**Q8SCY9 – PHIKZ173 in Pseudomonas phage phiKZ**

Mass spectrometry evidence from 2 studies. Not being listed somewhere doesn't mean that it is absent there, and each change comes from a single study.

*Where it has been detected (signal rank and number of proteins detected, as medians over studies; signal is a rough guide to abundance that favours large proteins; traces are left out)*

cultured cells (Pseudomonas aeruginosa with Pseudomonas phage phiKZ); rank 770 of 3000 (2 studies, 300 to 1200)

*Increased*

phiKZ infection (5 min) vs uninfected, without Juk, in Pseudomonas aeruginosa cells grown in culture: 14x (n=3)

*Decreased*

Juk-expressing vs Juk-lacking cells, both infected with phiKZ for 5 min, in Pseudomonas aeruginosa cells grown in culture: 6.8x (n=3)